## Proteins captured by the PQQ4 photo-affinity probe in living Pseudomonas putida KT2440, compared with native PQQ

PQQ4 is a PQQ analogue whose C7 carboxylate carries a diazirine photo-cross-linker and an alkyne handle. PQQ is a bacterial redox cofactor for periplasmic dehydrogenases, and P. putida synthesizes it. Probe-treated cells were UV-irradiated, lysed, clicked to biotin azide and enriched on streptavidin. The control was cells treated with native PQQ, which cannot be clicked or enriched.

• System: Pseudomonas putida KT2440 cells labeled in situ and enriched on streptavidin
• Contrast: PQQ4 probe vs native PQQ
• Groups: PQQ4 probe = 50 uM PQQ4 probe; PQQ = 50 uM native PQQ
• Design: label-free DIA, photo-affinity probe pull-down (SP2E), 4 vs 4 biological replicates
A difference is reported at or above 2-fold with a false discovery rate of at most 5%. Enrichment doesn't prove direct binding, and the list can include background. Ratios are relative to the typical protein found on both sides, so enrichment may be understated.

Of 3267 proteins compared, 8 were enriched.

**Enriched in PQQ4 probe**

| gene | protein | fold |
| --- | --- | --- |
| PP_3869 | Phage sheath protein | 3.2× |
| PP_0913 | Imelysin-like domain-containing protein | 2.7× |
| PP_4637 | 5-methyltetrahydropteroyltriglutamate-homocysteine S-methyltransferase family protein | 2.4× |
| PP_3983 | Uncharacterized protein | 2.3× |
| htpG | Chaperone protein HtpG | 2.3× |
| tig | Trigger factor | 2.2× |
| PP_1543 | Phage protein | 2.1× |
| PP_3856 | LamG domain-containing protein | 2× |

Only a handful of proteins pass the threshold here. They include a prophage sheath protein, the chaperones HtpG and trigger factor, and an imelysin-like protein.